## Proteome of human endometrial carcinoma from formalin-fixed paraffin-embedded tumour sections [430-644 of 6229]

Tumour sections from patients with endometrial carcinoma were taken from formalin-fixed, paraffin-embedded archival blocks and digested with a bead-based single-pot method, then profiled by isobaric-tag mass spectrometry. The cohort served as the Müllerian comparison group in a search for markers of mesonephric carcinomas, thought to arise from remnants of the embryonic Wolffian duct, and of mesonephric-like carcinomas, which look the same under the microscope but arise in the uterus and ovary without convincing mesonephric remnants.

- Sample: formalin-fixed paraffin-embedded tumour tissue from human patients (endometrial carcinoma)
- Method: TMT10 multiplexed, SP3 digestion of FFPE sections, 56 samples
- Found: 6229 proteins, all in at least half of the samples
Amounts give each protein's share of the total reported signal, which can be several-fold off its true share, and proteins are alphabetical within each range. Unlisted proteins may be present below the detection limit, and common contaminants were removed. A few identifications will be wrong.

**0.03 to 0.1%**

| Gene name | Name |
| --- | --- |
| ABCF1 | ATP-binding cassette sub-family F member 1 |
| ACO2 | Aconitate hydratase, mitochondrial |
| ACTR3 | Actin-related protein 3 |
| AFDN | Afadin |
| ALDH18A1 | Delta-1-pyrroline-5-carboxylate synthase |
| ALDH6A1 | Methylmalonate-semialdehyde/malonate-semialdehyde dehydrogenase [acylating], mitochondrial |
| ALDOC | Fructose-bisphosphate aldolase C |
| ANXA3 | Annexin A3 |
| AP1B1 | AP-1 complex subunit beta-1 |
| API5 | Apoptosis inhibitor 5 |
| APOA1 | Apolipoprotein A-I |
| ARCN1 | Coatomer subunit delta |
| ATXN2L | Ataxin-2-like protein |
| BASP1 | Brain acid soluble protein 1 |
| BCLAF1 | Bcl-2-associated transcription factor 1 |
| CAD | Multifunctional protein CAD |
| CAPG | Macrophage-capping protein |
| CAPN1 | Calpain-1 catalytic subunit |
| CAVIN1 | Caveolae-associated protein 1 |
| CCAR1 | Cell division cycle and apoptosis regulator protein 1 |
| CD2AP | CD2-associated protein |
| CDC37 | Hsp90 co-chaperone Cdc37 |
| CHD4 | Chromodomain-helicase-DNA-binding protein 4 |
| CKAP5 | Cytoskeleton-associated protein 5 |
| CKB | Creatine kinase B-type |
| CLIP1 | CAP-Gly domain-containing linker protein 1 |
| CNN3 | Calponin-3 |
| COPB1 | Coatomer subunit beta |
| COPG1 | Coatomer subunit gamma-1 |
| CORO1B | Coronin-1B |
| COX5B | Cytochrome c oxidase subunit 5B, mitochondrial |
| CP | Ceruloplasmin |
| CRIP2 | Cysteine-rich protein 2 |
| CSDE1 | Cold shock domain-containing protein E1 |
| CSE1L | Exportin-2 |
| DARS1 | Aspartate--tRNA ligase, cytoplasmic |
| DBN1 | Drebrin |
| DCTN2 | Dynactin subunit 2 |
| DDX42 | ATP-dependent RNA helicase DDX42 |
| DDX5 | Probable ATP-dependent RNA helicase DDX5 |
| DECR1 | 2,4-dienoyl-CoA reductase [(3E)-enoyl-CoA-producing], mitochondrial |
| DIAPH1 | Protein diaphanous homolog 1 |
| DLST | Dihydrolipoyllysine-residue succinyltransferase component of 2-oxoglutarate dehydrogenase complex, mitochondrial |
| DNAJB1 | DnaJ homolog subfamily B member 1 |
| DNM1L | Dynamin-1-like protein |
| DNM2 | Dynamin-2 |
| ECH1 | Delta(3,5)-Delta(2,4)-dienoyl-CoA isomerase, mitochondrial |
| ECHS1 | Enoyl-CoA hydratase, mitochondrial |
| EDF1 | Endothelial differentiation-related factor 1 |
| EEF1B2 | Elongation factor 1-beta |
| EHD2 | EH domain-containing protein 2 |
| EIF5B | Eukaryotic translation initiation factor 5B |
| EMILIN1 | EMILIN-1 |
| EML4 | Echinoderm microtubule-associated protein-like 4 |
| ETFA | Electron transfer flavoprotein subunit alpha, mitochondrial |
| ETFB | Electron transfer flavoprotein subunit beta |
| EVPL | Envoplakin |
| FLOT1 | Flotillin-1 |
| FLOT2 | Flotillin-2 |
| GARS1 | Glycine--tRNA ligase |
| GART | Trifunctional purine biosynthetic protein adenosine-3 |
| GC | Vitamin D-binding protein |
| GDI2 | Rab GDP dissociation inhibitor beta |
| GLG1 | Golgi apparatus protein 1 |
| GLOD4 | Glyoxalase domain-containing protein 4 |
| GOT2 | Aspartate aminotransferase, mitochondrial |
| GPD2 | Glycerol-3-phosphate dehydrogenase, mitochondrial |
| GSPT1 | Eukaryotic peptide chain release factor GTP-binding subunit ERF3A |
| H1-10 | Histone H1.10 |
| H1-2 | Histone H1.2 |
| HMGN1 | Non-histone chromosomal protein HMG-14 |
| HMGN4 | High mobility group nucleosome-binding domain-containing protein 4 |
| HNRNPD | Heterogeneous nuclear ribonucleoprotein D0 |
| HNRNPF | Heterogeneous nuclear ribonucleoprotein F |
| HNRNPH3 | Heterogeneous nuclear ribonucleoprotein H3 |
| HNRNPUL1 | Heterogeneous nuclear ribonucleoprotein U-like protein 1 |
| HPX | Hemopexin |
| HSPH1 | Heat shock protein 105 kDa |
| IARS2 | Isoleucine--tRNA ligase, mitochondrial |
| IGF2R | Cation-independent mannose-6-phosphate receptor |
| IQGAP2 | Ras GTPase-activating-like protein IQGAP2 |
| ITGB4 | Integrin beta-4 |
| JPT2 | Jupiter microtubule associated homolog 2 |
| KIF13B | Kinesin-like protein KIF13B |
| LAD1 | Ladinin-1 |
| LAMA4 | Laminin subunit alpha-4 |
| LARS1 | Leucine--tRNA ligase, cytoplasmic |
| LGALS3BP | Galectin-3-binding protein |
| LMAN1 | Protein ERGIC-53 |
| LONP1 | Lon protease homolog, mitochondrial |
| LRBA | Lipopolysaccharide-responsive and beige-like anchor protein |
| LRRC47 | Leucine-rich repeat-containing protein 47 |
| LRRFIP1 | Leucine-rich repeat flightless-interacting protein 1 |
| LTBP1 | Latent-transforming growth factor beta-binding protein 1 |
| LTBP4 | Latent-transforming growth factor beta-binding protein 4 |
| MAPK3 | Mitogen-activated protein kinase 3 |
| MIA3 | Transport and Golgi organization protein 1 homolog |
| MKI67 | Proliferation marker protein Ki-67 |
| MPO | Myeloperoxidase |
| NANS | N-acetylneuraminate-9-phosphate synthase |
| NDUFS1 | NADH-ubiquinone oxidoreductase 75 kDa subunit, mitochondrial |
| NHERF1 | Na(+)/H(+) exchange regulatory cofactor NHE-RF1 |
| NOP56 | Nucleolar protein 56 |
| NOP58 | Nucleolar protein 58 |
| NSF | Vesicle-fusing ATPase |
| NUCB1 | Nucleobindin-1 |
| NUCKS1 | Nuclear ubiquitous casein and cyclin-dependent kinase substrate 1 |
| NUDC | Nuclear migration protein nudC |
| NUP153 | Nuclear pore complex protein Nup153 |
| NUP214 | Nuclear pore complex protein Nup214 |
| OGN | Mimecan |
| OXCT1 | Succinyl-CoA:3-ketoacid coenzyme A transferase 1, mitochondrial |
| PCNA | Proliferating cell nuclear antigen |
| PDAP1 | 28 kDa heat- and acid-stable phosphoprotein |
| PDHB | Pyruvate dehydrogenase E1 component subunit beta, mitochondrial |
| PDLIM7 | PDZ and LIM domain protein 7 |
| PEBP1 | Phosphatidylethanolamine-binding protein 1 |
| PFKL | ATP-dependent 6-phosphofructokinase, liver type |
| PGM1 | Phosphoglucomutase-1 |
| PGM2 | Phosphopentomutase |
| PITRM1 | Presequence protease, mitochondrial |
| PKP3 | Plakophilin-3 |
| PLG | Plasminogen |
| PLS3 | Plastin-3 |
| PNN | Pinin |
| POLR2A | DNA-directed RNA polymerase II subunit RPB1 |
| PRDX6 | Peroxiredoxin-6 |
| PRELP | Prolargin |
| PRKAR2A | cAMP-dependent protein kinase type II-alpha regulatory subunit |
| PRPF6 | Pre-mRNA-processing factor 6 |
| PSIP1 | PC4 and SFRS1-interacting protein |
| PSMC2 | 26S proteasome regulatory subunit 7 |
| PSMC6 | 26S proteasome regulatory subunit 10B |
| PSMD1 | 26S proteasome non-ATPase regulatory subunit 1 |
| PSMD2 | 26S proteasome non-ATPase regulatory subunit 2 |
| PSMD3 | 26S proteasome non-ATPase regulatory subunit 3 |
| PSME1 | Proteasome activator complex subunit 1 |
| PTBP1 | Polypyrimidine tract-binding protein 1 |
| PTGR1 | Prostaglandin reductase 1 |
| PTK7 | Inactive tyrosine-protein kinase 7 |
| PTMS | Parathymosin |
| RAB11B | Ras-related protein Rab-11B |
| RACK1 | Small ribosomal subunit protein RACK1 |
| RALY | RNA-binding protein Raly |
| RAN | GTP-binding nuclear protein Ran |
| RAP1B | Ras-related protein Rap-1b |
| RBM14 | RNA-binding protein 14 |
| RBM39 | RNA-binding protein 39 |
| RCC2 | Protein RCC2 |
| RDX | Radixin |
| RNF213 | E3 ubiquitin-protein ligase RNF213 |
| RNH1 | Ribonuclease inhibitor |
| RO60 | RNA-binding protein RO60 |
| ROCK2 | Rho-associated protein kinase 2 |
| RPA1 | Replication protein A 70 kDa DNA-binding subunit |
| RPL12 | Large ribosomal subunit protein uL11 |
| RPL18 | Large ribosomal subunit protein eL18 |
| RPL21 | Large ribosomal subunit protein eL21 |
| RPL23 | Large ribosomal subunit protein uL14 |
| RPL29 | Large ribosomal subunit protein eL29 |
| RPL30 | Large ribosomal subunit protein eL30 |
| RPL31 | Large ribosomal subunit protein eL31 |
| RPL32 | Large ribosomal subunit protein eL32 |
| RPS11 | Small ribosomal subunit protein uS17 |
| RPS9 | Small ribosomal subunit protein uS4 |
| SCRIB | Protein scribble homolog |
| SDHA | Succinate dehydrogenase [ubiquinone] flavoprotein subunit, mitochondrial |
| SEC16A | Protein transport protein Sec16A |
| SEC24C | Protein transport protein Sec24C |
| SEC31A | Protein transport protein Sec31A |
| SEPTIN7 | Septin-7 |
| SF3A1 | Splicing factor 3A subunit 1 |
| SLK | STE20-like serine/threonine-protein kinase |
| SMC1A | Structural maintenance of chromosomes protein 1A |
| SNRNP70 | U1 small nuclear ribonucleoprotein 70 kDa |
| SNRPA | U1 small nuclear ribonucleoprotein A |
| SNX6 | Sorting nexin-6 |
| SOD2 | Superoxide dismutase [Mn], mitochondrial |
| SRP14 | Signal recognition particle 14 kDa protein |
| SRP9 | Signal recognition particle 9 kDa protein |
| SRRT | Serrate RNA effector molecule homolog |
| SUB1 | Activated RNA polymerase II transcriptional coactivator p15 |
| SUCLA2 | Succinate--CoA ligase [ADP-forming] subunit beta, mitochondrial |
| SUCLG2 | Succinate--CoA ligase [GDP-forming] subunit beta, mitochondrial |
| SUPT16H | FACT complex subunit SPT16 |
| SVIL | Supervillin |
| TARS1 | Threonine--tRNA ligase 1, cytoplasmic |
| TJP2 | Tight junction protein 2 |
| TKFC | Triokinase/FMN cyclase |
| TMED2 | Transmembrane emp24 domain-containing protein 2 |
| TMPO | Lamina-associated polypeptide 2, isoform alpha |
| TMSB4X | Thymosin beta-4 |
| TOMM70 | Mitochondrial import receptor subunit TOM70 |
| TUBA4A | Tubulin alpha-4A chain |
| TUBB | Tubulin beta chain |
| UBA2 | SUMO-activating enzyme subunit 2 |
| UBAP2L | Ubiquitin-associated protein 2-like |
| UBR4 | E3 ubiquitin-protein ligase UBR4 |
| UGDH | UDP-glucose 6-dehydrogenase |
| UGP2 | UTP--glucose-1-phosphate uridylyltransferase |
| UNC45A | Protein unc-45 homolog A |
| UQCRC2 | Cytochrome b-c1 complex subunit 2, mitochondrial |
| USO1 | General vesicular transport factor p115 |
| VAT1 | Synaptic vesicle membrane protein VAT-1 homolog |
| VDAC1 | Non-selective voltage-gated ion channel VDAC1 |
| VDAC2 | Non-selective voltage-gated ion channel VDAC2 |
| VPS13C | Intermembrane lipid transfer protein VPS13C |
| VWF | von Willebrand factor |
| WARS1 | Tryptophan--tRNA ligase, cytoplasmic |
| YARS1 | Tyrosine--tRNA ligase, cytoplasmic |
| YBX1 | Y-box-binding protein 1 |
| YWHAH | 14-3-3 protein eta |
| YWHAQ | 14-3-3 protein theta |
| ZC3H18 | Zinc finger CCCH domain-containing protein 18 |
| ZNF638 | Zinc finger protein 638 |